Title: Homo sapiens POFUT1 – GDP-fucose protein O-fucosyltransferase 1 (entries 1 to 291 of 874)

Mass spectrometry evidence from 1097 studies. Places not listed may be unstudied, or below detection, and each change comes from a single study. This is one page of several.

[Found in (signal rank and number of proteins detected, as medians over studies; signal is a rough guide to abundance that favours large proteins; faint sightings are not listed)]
- D283 Med cells | rank 830 of 9600 (1 study)
- choroid plexus organoids | rank 690 of 6300 (1 study)
- NCI-H1650 cells | rank 530 of 3300 (1 study)
- N/TERT-1 keratinocytes | rank 780 of 6900 (1 study)
- BT40 cells | rank 650 of 4600 (1 study)
- prostate cancer cells | rank 910 of 8400 (2 studies, 440 to 1400)
- Flp-In 293 cells | rank 880 of 7700 (1 study)
- glioma stem cells | rank 850 of 7000 (3 studies, 660 to 4200)
- OV231 cells | rank 860 of 7200 (1 study)
- HCC38 cells | rank 320 of 960 (1 study)
- GAMG cells | rank 850 of 7000 (2 studies, 820 to 880)
- cervical squamous cell carcinoma cells | rank 820 of 6300 (1 study)
- NCH82 cells | rank 530 of 2600 (1 study)
- HPNE cells | rank 750 of 4900 (1 study)
- MKN45 cells | rank 530 of 2400 (1 study)
- fibroblasts (Homo sapiens with Human betaherpesvirus 5) | rank 900 of 6900 (1 study)
- 1321N1 cells | rank 1100 of 11000 (1 study)
- RH36 cells | rank 730 of 4300 (1 study)
- OECM-1 cells | rank 920 of 6700 (1 study)
- HFE145 cells | rank 560 of 2400 (1 study)
- PEO1 cells | rank 920 of 6300 (1 study)
- bone marrow mesenchymal progenitor cells | rank 700 of 3500 (1 study)
- DKFZ-BT66 cells | rank 900 of 5700 (1 study)
- SCaBER cells | rank 880 of 5400 (1 study)
- KM12C cells | rank 990 of 6800 (1 study)
- HUVEC-CS cells | rank 930 of 5900 (1 study)
- cancer-associated fibroblasts | rank 990 of 6700 (2 studies, 890 to 1100)
- H441 cells | rank 1100 of 7600 (3 studies, 820 to 2100)
- temporal artery | rank 790 of 4200 (1 study)
- iPSC-derived astrocytes | rank 1000 of 6800 (4 studies, 780 to 1300)
- glioblastoma primary cells | rank 710 of 3200 (1 study)
- HEK293 Flp-In cells | rank 1200 of 8400 (1 study)
- HepAD38 cells | rank 840 of 4400 (1 study)
- MFM223 and MDA-MB-231 cells | rank 1100 of 6900 (1 study)
- H4 cells | rank 910 of 5100 (1 study)
- pluripotent stem cell-derived neurons | rank 830 of 4100 (1 study)
- NCI-H929 cells | rank 1200 of 8500 (1 study)
- SaOS-2 cells | rank 970 of 5400 (2 studies, 960 to 970)
- Calu-3 cells | rank 1100 of 7400 (2 studies, 1100 to 1200)
- patient-derived glioblastoma cells | rank 840 of 4100 (1 study)
- DKFZ-BT40 cells | rank 1000 of 5600 (1 study)
- bladder cancer cell lines | rank 930 of 4900 (1 study)
- 1411H cells | rank 610 of 2100 (1 study)
- HSMM-C3 cells | rank 860 of 4100 (1 study)
- Calu-3 cells (Homo sapiens with Severe acute respiratory syndrome coronavirus 2) | rank 1200 of 7400 (4 studies, 760 to 1500)
- HFF-1 cells (Homo sapiens with Human betaherpesvirus 5) | rank 960 of 5100 (1 study)
- KM12SM cells | rank 1100 of 6700 (1 study)
- hTERT-BJ-5ta fibroblasts | rank 660 of 2300 (1 study)
- Panc-1 cells | rank 1000 of 5600 (8 studies, middle half 880 to 1300)
- MelJuSo cells | rank 980 of 5000 (2 studies, 670 to 1300)
- pancreatic stellate cells | rank 900 of 4200 (1 study)
- A549-hACE2 cells (Homo sapiens with Severe acute respiratory syndrome coronavirus 2) | rank 1100 of 6700 (1 study)
- SCC-25 cells | rank 800 of 3300 (1 study)
- LX-2 cells | rank 1200 of 7300 (2 studies, 1100 to 1400)
- bone marrow mesenchymal stromal cells | rank 980 of 4800 (2 studies, 690 to 1300)
- EA.hy926 cells | rank 1300 of 7900 (2 studies, 1000 to 1500)
- 143B cells | rank 960 of 4500 (1 study)
- U-87 MG cells | rank 1200 of 7400 (3 studies, 930 to 1200)
- SK-MEL-239 cells | rank 980 of 4700 (1 study)
- pericytes | rank 1200 of 6500 (1 study)
- iPSC-derived endothelial cells | rank 1200 of 6700 (1 study)
- OMM2.3 cells | rank 830 of 3300 (1 study)
- RD cells | rank 1300 of 7700 (2 studies, 750 to 1800)
- LGG275 astrocytoma cells | rank 1100 of 5300 (1 study)
- NBL-S cells | rank 910 of 3900 (1 study)
- A375R cells | rank 1100 of 5600 (1 study)
- NUGC-4 cells | rank 710 of 2300 (1 study)
- low-grade serous ovarian cancer cells | rank 870 of 3400 (1 study)
- valve interstitial cells | rank 1300 of 7600 (1 study)
- CuFi-5 cells | rank 910 of 3700 (1 study)
- astrocytes (Homo sapiens with Human immunodeficiency virus 1 with Severe acute respiratory syndrome coronavirus 2) | rank 1100 of 5600 (1 study)
- N/TERT keratinocytes | rank 1000 of 4700 (1 study)
- fibroblasts | rank 1100 of 5700 (6 studies, 1100 to 2600)
- RD cells (Homo sapiens with Enterovirus A71) | rank 770 of 2600 (1 study)
- A549-hACE2 cells | rank 1200 of 6700 (1 study)
- astrocytes (Homo sapiens with Severe acute respiratory syndrome coronavirus 2) | rank 1100 of 5600 (1 study)
- endothelial colony forming cells | rank 1400 of 8300 (1 study)
- Ramos cells | rank 1100 of 5500 (4 studies, 910 to 2000)
- bronchial epithelial cells | rank 1100 of 5500 (1 study)
- Hs 578T cells | rank 1200 of 5600 (2 studies, 870 to 1400)
- hESC-derived organoids | rank 1300 of 7200 (1 study)
- SU.86.86 cells | rank 1400 of 7900 (1 study)
- anterior lens capsule | rank 1100 of 5500 (1 study)
- bronchial epithelial cells (Homo sapiens with Severe acute respiratory syndrome-related coronavirus) | rank 1100 of 5400 (1 study)
- WPMY-1 cells | rank 860 of 3100 (1 study)
- colorectal cancer organoids | rank 1200 of 6200 (3 studies, 1200 to 2000)
- OPM-2 cells | rank 1400 of 8100 (1 study)
- Hs 766T cells | rank 820 of 2700 (1 study)
- bronchial epithelial cells (Homo sapiens with Severe acute respiratory syndrome coronavirus 2) | rank 1200 of 5400 (1 study)
- placenta | rank 800 of 2500 (1 study)
- Caco-2 cells (Homo sapiens with Severe acute respiratory syndrome coronavirus 2) | rank 1100 of 5100 (4 studies, 990 to 1400)
- HepG2 cells | rank 1200 of 6000 (20 studies, middle half 1000 to 1400)
- LP-1 cells | rank 1400 of 8100 (1 study)
- C3A cells | rank 950 of 3400 (1 study)
- myoblasts | rank 840 of 2700 (2 studies, 750 to 930)
- adipose-derived stem cells | rank 900 of 3100 (1 study)
- SiHa cells | rank 610 of 1400 (1 study)
- BLM cells | rank 1400 of 7700 (1 study)
- glioblastoma stem cells | rank 880 of 2900 (2 studies, 790 to 970)
- myoblasts (Homo sapiens with Zika virus) | rank 940 of 3300 (1 study)
- H1299 cells | rank 1400 of 7300 (3 studies, 1400 to 2600)
- adipocytes | rank 1000 of 3700 (2 studies, 750 to 1300)
- BPH1 cells | rank 650 of 1600 (1 study)
- articular chondrocytes | rank 1400 of 7200 (1 study)
- occipital artery | rank 1100 of 4200 (1 study)
- pancreatic cancer cells | rank 1300 of 6300 (3 studies, 1300 to 1700)
- triple-negative breast cancer cells | rank 790 of 2300 (1 study)
- ERα-CALUX cells | rank 1100 of 4700 (1 study)
- HMC3 cells | rank 1500 of 8100 (2 studies, 1300 to 1700)
- WM239A cells | rank 1400 of 7200 (1 study)
- blood outgrowth endothelial cells | rank 1500 of 8300 (1 study)
- A431 cells | rank 1500 of 7900 (3 studies, 1100 to 1700)
- SK-MEL-28 cells | rank 1400 of 7000 (2 studies, 1300 to 1400)
- primary hepatocytes | rank 1200 of 4900 (3 studies, 1200 to 1900)
- SNU-C5 cells (Homo sapiens with Escherichia coli) | rank 1600 of 9100 (1 study)
- ACH-3P cells | rank 860 of 2600 (1 study)
- QH cells | rank 1000 of 3500 (1 study)
- BJ fibroblasts | rank 840 of 2500 (1 study)
- A549 cells (Homo sapiens with Influenza A virus) | rank 1400 of 7100 (4 studies, 1100 to 3600)
- Hep3B2.1-7 cells | rank 1400 of 6600 (1 study)
- OV81.2 cells | rank 1400 of 7200 (1 study)
- HMy2.C1R cells | rank 1500 of 7700 (1 study)
- LM3 cells | rank 1200 of 5300 (1 study)
- C-28/I2 cells | rank 1100 of 3800 (1 study)
- SF188 cells | rank 920 of 2800 (1 study)
- Caco-2 cells | rank 1200 of 4900 (6 studies, 150 to 2600)
- A375 cells | rank 1300 of 5900 (14 studies, middle half 1200 to 1700)
- LN-229 cells | rank 940 of 2900 (1 study)
- KYSE-270 cells | rank 1600 of 8300 (1 study)
- HT-1080 cells | rank 1200 of 5000 (5 studies, 1100 to 2100)
- HSC-6 cells | rank 1000 of 3200 (1 study)
- endometrium | rank 1100 of 4000 (1 study)
- AC16 cells | rank 1400 of 6500 (2 studies, 830 to 2000)
- cultured adipocytes | rank 1400 of 6000 (1 study)
- Ewing sarcoma cells | rank 1500 of 7300 (1 study)
- lentoid bodies | rank 1600 of 8700 (1 study)
- iPSC-derived myoblasts | rank 1300 of 5700 (1 study)
- synovial fibroblasts | rank 1400 of 6000 (1 study)
- HPAF-II cells | rank 1100 of 3800 (2 studies)
- SNU-C5 cells | rank 1600 of 8000 (1 study)
- RCC4 cells | rank 1400 of 6300 (1 study)
- iPSC-derived podocytes | rank 1000 of 3400 (1 study)
- liver endothelial cells | rank 1600 of 8400 (1 study)
- lung endothelial cells | rank 1700 of 8500 (1 study)
- NCI-H838 cells | rank 1000 of 3100 (1 study)
- LS1034 cells | rank 1600 of 7900 (1 study)
- pericytes (Homo sapiens with Human immunodeficiency virus 1 with Severe acute respiratory syndrome coronavirus 2) | rank 1500 of 6500 (1 study)
- pericytes (Homo sapiens with Severe acute respiratory syndrome coronavirus 2) | rank 1500 of 6500 (1 study)
- AsPC-1 cells | rank 1100 of 4000 (3 studies, 890 to 1300)
- SNU-423 cells | rank 1500 of 6600 (1 study)
- bone marrow mesenchymal stem cells | rank 1200 of 4000 (3 studies, 940 to 2100)
- MO3.13 cells | rank 820 of 2000 (3 studies, 800 to 1000)
- cerebral organoids | rank 1400 of 5700 (8 studies, middle half 1100 to 1600)
- LN-18 cells | rank 870 of 2300 (1 study)
- Huh7 cells | rank 1600 of 7200 (11 studies, middle half 1200 to 1800)
- SW1990 cells | rank 1500 of 7000 (1 study)
- MIA PaCa-2 cells | rank 1400 of 5600 (10 studies, middle half 1200 to 1700)
- dermal microvascular endothelial cells | rank 1500 of 6700 (2 studies, 1400 to 1600)
- myotubes | rank 930 of 2500 (3 studies, 880 to 1500)
- kidney endothelial cells | rank 1700 of 8500 (1 study)
- SW480 cells | rank 1500 of 6900 (7 studies, 980 to 2900)
- HFF-1 cells | rank 1300 of 4700 (4 studies, 1000 to 2400)
- dermal fibroblasts | rank 1400 of 5700 (9 studies, middle half 890 to 1500)
- H226 cells | rank 1000 of 3100 (1 study)
- HFFF2 cells (Homo sapiens with Human betaherpesvirus 5) | rank 1500 of 6800 (1 study)
- dental pulp stem cells | rank 1200 of 4400 (1 study)
- NLF cells | rank 1100 of 3600 (1 study)
- NCI-H1568 cells | rank 1600 of 7200 (1 study)
- aortic endothelial cells | rank 1800 of 8600 (1 study)
- PC-3 cells | rank 1400 of 5800 (10 studies, middle half 1200 to 1700)
- metastatic pancreatic ductal adenocarcinoma tumor | rank 1600 of 7000 (1 study)
- bone marrow stromal stem cells | rank 1200 of 3700 (1 study)
- epithelial cells | rank 1000 of 2900 (1 study)
- HPDE cells | rank 960 of 2500 (1 study)
- gastric cancer cell lines | rank 1600 of 7500 (1 study)
- brain endothelial cells | rank 1800 of 8500 (1 study)
- foreskin fibroblasts | rank 1000 of 3000 (3 studies, 1000 to 3700)
- teratoma | rank 1100 of 3400 (1 study)
- Caki-2 cells | rank 1100 of 3300 (1 study)
- cardiac fibroblasts | rank 1100 of 3200 (2 studies)
- HFFF-TERT fibroblasts (Homo sapiens with Human betaherpesvirus 5) | rank 1600 of 7000 (2 studies, 1400 to 1800)
- circulating osteoprogenitor cells | rank 1000 of 2900 (1 study)
- MDA-MB-231 cells | rank 1300 of 4700 (35 studies, middle half 1100 to 2000)
- subcutaneous adipose tissue | rank 1100 of 3100 (4 studies, 940 to 2900)
- CD8+ T cells | rank 1100 of 2900 (1 study)
- KGN cells | rank 1200 of 4100 (3 studies, 1200 to 1800)
- placenta barrier model | rank 1600 of 7000 (1 study)
- lymphoma cell lines | rank 1900 of 9100 (1 study)
- NCI-H2030 cells | rank 1500 of 5600 (2 studies, 1300 to 1700)
- olfactory neuroepithelial cells | rank 1100 of 2900 (1 study)
- cardiac endothelial cells | rank 1800 of 8400 (1 study)
- UPMM3 cells | rank 1100 of 3200 (1 study)
- adrenal gland | rank 1600 of 6300 (3 studies, 1500 to 1900)
- A-498 cells | rank 1500 of 5300 (2 studies, 1300 to 1600)
- skin tumor | rank 1600 of 6500 (1 study)
- liver metastasis | rank 1700 of 7000 (1 study)
- urinary bladder | rank 1400 of 4600 (1 study)
- MDA-MB-415 cells | rank 1300 of 4000 (1 study)
- prostate cancer organoids | rank 1700 of 7100 (1 study)
- urothelial tumoroids | rank 1200 of 3800 (1 study)
- NCI-H660 cells | rank 2000 of 9500 (1 study)
- NB4 cells | rank 1400 of 4900 (2 studies, 1200 to 1600)
- A549-ACE2 cells (Homo sapiens with Severe acute respiratory syndrome-related coronavirus) | rank 1500 of 5700 (1 study)
- 786-O cells | rank 940 of 2200 (1 study)
- AC16 cells (Homo sapiens with Severe acute respiratory syndrome coronavirus 2) | rank 1300 of 4400 (1 study)
- UPMM2 cells | rank 1100 of 3000 (1 study)
- TT cells | rank 1800 of 8100 (1 study)
- HFFF-TERT fibroblasts | rank 1700 of 6900 (2 studies, 1400 to 2000)
- HUVEC | rank 1700 of 6500 (5 studies, 1300 to 2000)
- cholangiocytes | rank 1800 of 7500 (1 study)
- organotypic epidermis | rank 1700 of 6700 (1 study)
- Huh7 cells (Homo sapiens with Severe acute respiratory syndrome coronavirus 2) | rank 1600 of 5900 (2 studies, 1500 to 1700)
- 451Lu cells | rank 1300 of 4000 (1 study)
- A549 cells (Homo sapiens with Human adenovirus C serotype 5) | rank 1500 of 5600 (1 study)
- SCC61 cells | rank 1200 of 3300 (1 study)
- Panc 10.05 cells | rank 1500 of 5500 (1 study)
- trophectoderm-like cells | rank 1900 of 8600 (1 study)
- PANC-1 and stellate cell co-culture | rank 970 of 2200 (1 study)
- hepatocytes | rank 1300 of 3800 (6 studies, 970 to 1500)
- neural stem cells | rank 1900 of 8400 (2 studies, 1100 to 2700)
- COR-L24 cells | rank 1900 of 8500 (1 study)
- HFFF-TERT fibroblasts (Homo sapiens with Vaccinia virus) | rank 1700 of 6900 (2 studies, 1400 to 2000)
- U2OS cells | rank 1500 of 5000 (19 studies, middle half 1200 to 2300)
- cultured cancer cells | rank 1900 of 8300 (1 study)
- JJN-3 cells | rank 1900 of 8400 (1 study)
- 1BR3-hTERT cells | rank 1800 of 7400 (1 study)
- cartilage chondrocytes | rank 1200 of 3100 (1 study)
- HCC1937 cells | rank 1300 of 4100 (1 study)
- neural progenitor cells | rank 1800 of 7300 (3 studies, 1600 to 2500)
- prostate tumor orthograft (Homo sapiens with Mus musculus) | rank 1200 of 3000 (1 study)
- rectal cancer | rank 1400 of 4000 (1 study)
- ECRF24 cells | rank 1200 of 3300 (1 study)
- peripheral blood leukocytes | rank 1400 of 4100 (1 study)
- SiHa cells (Homo sapiens with Human papillomavirus type 16) | rank 1300 of 3900 (1 study)
- CHLA-266 cells | rank 1100 of 2700 (1 study)
- EBC-1 cells | rank 1500 of 5000 (2 studies, 1200 to 1800)
- MDA-MB-435 cells | rank 970 of 2000 (1 study)
- BT-20 cells | rank 1700 of 6000 (2 studies, 1300 to 2100)
- BT-549 cells | rank 1700 of 5900 (4 studies, 980 to 4800)
- BJ-5ta cells | rank 1700 of 6400 (1 study)
- cancer cell lines | rank 1800 of 6900 (2 studies, 1300 to 2300)
- limbal epithelial stem cells | rank 1400 of 4100 (1 study)
- SW620 cells | rank 1800 of 6500 (5 studies, 1300 to 2100)
- T24 cells | rank 1400 of 4400 (4 studies, 820 to 1600)
- Hs68 cells | rank 740 of 1200 (1 study)
- astrocytes | rank 1500 of 4800 (2 studies, 990 to 2000)
- JHOC-5 cells | rank 1800 of 6900 (2 studies, 1000 to 2600)
- A549 cells (Homo sapiens with Severe acute respiratory syndrome coronavirus 2) | rank 1400 of 4100 (4 studies, 1100 to 1700)
- appendix | rank 990 of 2000 (1 study)
- brown adipocytes | rank 1200 of 3100 (1 study)
- MRC-5 cells (Homo sapiens with Simian adenovirus Y25 with Severe acute respiratory syndrome coronavirus 2) | rank 1700 of 5900 (1 study)
- double-positive cells | rank 1700 of 5800 (1 study)
- SW1463 cells | rank 2000 of 8600 (1 study)
- SK-N-SH cells | rank 1300 of 3300 (1 study)
- PL45 cells | rank 1100 of 2500 (1 study)
- MRC-5 cells | rank 1700 of 5900 (1 study)
- HBEC3-KT cells | rank 1500 of 4600 (1 study)
- OVCAR-3 cells | rank 2100 of 8700 (2 studies, 1500 to 2600)
- HEK293T cells (Homo sapiens with Severe acute respiratory syndrome coronavirus 2) | rank 1600 of 5200 (1 study)
- dermal lymphatic endothelial cells | rank 1500 of 4600 (1 study)
- glioblastoma cells | rank 1800 of 6400 (5 studies, 700 to 1900)
- gingival epithelial cells | rank 760 of 1100 (1 study)
- EGI-1 cells | rank 1700 of 5800 (1 study)
- Caki-1 cells | rank 1300 of 3400 (1 study)
- SNU-387 cells | rank 1800 of 6300 (2 studies, 1700 to 1900)
- SK-MEL-147 cells | rank 2000 of 8000 (1 study)
- liver | rank 1600 of 4700 (20 studies, middle half 1200 to 2000)
- 2102Ep cells | rank 1300 of 3200 (1 study)
- LS180 cells | rank 2400 of 11000 (1 study)
- PNT1A cells | rank 1700 of 5300 (1 study)
- IMR-90 cells | rank 2000 of 7500 (1 study)
- HFFF2 cells | rank 1900 of 6700 (1 study)
- Huh7 cells (Homo sapiens with MERS coronavirus) | rank 1900 of 6900 (1 study)
- cytotrophoblast progenitor cells | rank 1200 of 2900 (1 study)
- hTERT RPE-1 cells | rank 1900 of 7100 (3 studies, 1500 to 2300)
- MM6 cells | rank 1800 of 5900 (1 study)
- endometrial stromal cells | rank 820 of 1300 (1 study)
- H4 neuroglioma cells | rank 1400 of 3500 (1 study)
- SUM159PT cells | rank 1700 of 5600 (5 studies, 890 to 2300)
- differentiated neural progenitor cells | rank 1800 of 5900 (1 study)
- SKOV3-IP1 cells | rank 1800 of 6300 (1 study)
- PeTa cells | rank 1400 of 3700 (1 study)
- pancreatic duct-like organoids | rank 1700 of 5200 (2 studies, 1500 to 1800)
- Huh7 cells (Homo sapiens with SARS coronavirus) | rank 1900 of 6500 (1 study)
- NCI-H1975 cells | rank 1700 of 5500 (2 studies, 1600 to 1900)
- SK-N-SH cells (Homo sapiens with West Nile virus) | rank 1300 of 3200 (1 study)
- Capan-2 cells | rank 1100 of 2400 (3 studies, 1100 to 1500)
- granulosa cells | rank 1500 of 4000 (4 studies, 1100 to 1700)
- iPSC-derived microglia | rank 1600 of 4800 (4 studies, 1300 to 3200)
- left atrium | rank 1700 of 5300 (1 study)
- hepatic progenitor cells | rank 1400 of 3400 (1 study)